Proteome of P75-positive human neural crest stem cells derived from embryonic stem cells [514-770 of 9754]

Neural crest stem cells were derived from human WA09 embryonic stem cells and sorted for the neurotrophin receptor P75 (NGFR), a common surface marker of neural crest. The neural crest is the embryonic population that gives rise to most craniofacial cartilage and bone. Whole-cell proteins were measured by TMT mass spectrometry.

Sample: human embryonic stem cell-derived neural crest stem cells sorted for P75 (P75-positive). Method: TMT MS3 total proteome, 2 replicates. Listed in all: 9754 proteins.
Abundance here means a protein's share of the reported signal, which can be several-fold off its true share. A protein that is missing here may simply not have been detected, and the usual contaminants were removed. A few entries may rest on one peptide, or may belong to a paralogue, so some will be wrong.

Gene	Amount (ppm)
PYGB	390
EDF1	390
EIF2S2	390
PARK7	390
RO60	390
PBRM1	390
CNN2	390
PSMD13	390
HNRNPDL	390
HNRNPA0	390
ACAT2	390
LUC7L3	390
PUF60	390
SRP14	390
NUP50	390
SH3GL1	390
WARS1	390
HEXB	390
MCM2	390
RPS18	390
GLUD1	380
VAPA	380
DDAH2	380
PAPSS1	380
RRM1	380
RPS7	380
RSF1	380
YWHAB	380
PDAP1	380
MCM7	380
SF3A1	380
PTMA	380
HMGCS1	380
ILF2	380
NEFL	380
FDPS	380
UBAP2L	380
AHCY	380
DNM2	380
ACTR2	380
PEBP1	380
ECPAS	370
H2AC7	370
NIBAN2	370
SRSF1	370
RAB3GAP2	370
ERC1	370
RPL31	370
RPS13	370
PSMC2	370
PALLD	370
CEP170	370
PRDX4	370
ECHS1	370
MYO9B	370
MTA2	370
NUCB1	370
DNM1L	370
TOMM70	370
ENAH	370
CAP2	370
PLBD2	370
OGA	370
TBCA	370
BCAT1	370
PRDX3	370
RPS6	370
THUMPD1	370
SPTBN2	360
GBF1	360
DYNC1LI1	360
PSMA3	360
RBM26	360
USP11	360
UACA	360
BZW2	360
ABCF1	360
DIAPH1	360
USP5	360
PRPF6	360
CRABP1	360
SARNP	360
HMGB2	360
BPTF	360
SNRPD2	360
MAP2	360
GLRX3	360
SRP9	350
SUGP2	350
PSMA4	350
DNMT1	350
CLASP1	350
RABEP1	350
PSAP	350
DEK	350
PSMD12	350
SRP68	350
POLR2B	350
SLTM	350
TNPO1	350
SOD1	350
PSMA6	350
ROCK2	350
SF3A3	350
SRSF4	350
GART	350
PSMB5	350
NOP56	350
SLC25A3	350
KARS1	350
RPS24	350
EXOSC10	350
RBM39	350
CTCF	350
PPP2R5D	350
EIF2S1	350
UTRN	350
RAN	350
HMGB3	350
TES	350
RPS17	350
MYO6	350
RBM10	350
DNAJC3	350
CUL1	340
EIF4A2	340
UBE2N	340
IPO9	340
CDC37	340
GPD2	340
SNX6	340
ALDH18A1	340
RPL9	340
CENPF	340
CAPZB	340
MARS1	340
RPS21	340
OPA1	340
AP2M1	340
GOT2	340
EIF3B	340
CHD1	340
RAB11B	340
LRRC47	340
CEBPZ	340
RPL29	340
CARM1	340
HIP1	340
MACROH2A2	340
ACTR3	340
TOP2A	340
LSM2	340
SUGT1	340
EPB41L3	340
CTPS1	340
PPP1CC	340
VPS35	340
SYAP1	340
ERP44	330
PFKL	330
COLEC12	330
H2BC20P	330
LLGL1	330
EIF2S3	330
SHMT2	330
DPP3	330
RBM12	330
GSS	330
PTMS	330
RPSA	330
POGZ	330
RFC4	330
CORO1B	330
UPF1	330
KYAT3	330
RAB8B	330
ATP1A3	330
LAP3	330
RPL21	330
PDIA5	330
SKIC3	330
AKR1A1	330
ANP32B	330
BLMH	330
HEATR1	330
AQR	330
DST	330
ROBO1	330
TRAP1	330
CAPZA1	330
NAP1L4	330
GNPDA1	330
SNW1	330
KPNA3	330
PSMD14	330
H1-2	330
HDGFL2	320
EIF3E	320
OLA1	320
EIF4A1	320
PRPF40A	320
DOCK1	320
CTSD	320
FARSB	320
P3H1	320
SWAP70	320
SH3BGRL	320
TARS1	320
CLINT1	320
PGK2	320
NUDT5	320
SET	320
EEF1B2	320
CHMP4B	320
DPYSL4	320
RPS19	320
ATRX	320
CDC5L	320
GDI1	320
RPS8	320
LPP	320
POGLUT2	310
NOMO2	310
TNKS1BP1	310
DNAJC7	310
SNX1	310
COL6A2	310
RBBP7	310
SMS	310
APEX1	310
SNRPA	310
PGM3	310
EIF4G3	310
CYFIP2	310
DYNC1I2	310
ERH	310
PGM1	310
SUPT6H	310
EIF4H	310
ASNS	310
MMP14	310
LETM1	310
PPM1G	310
PIP4K2B	310
GOT1	310
SRSF11	310
SH3PXD2B	310
HMGN2	310
TXNRD1	310
PDLIM7	310
DDX19B	310
TMPO	310
PHPT1	310
SCP2	310
STMN1	310
GTPBP4	310
FTSJ3	310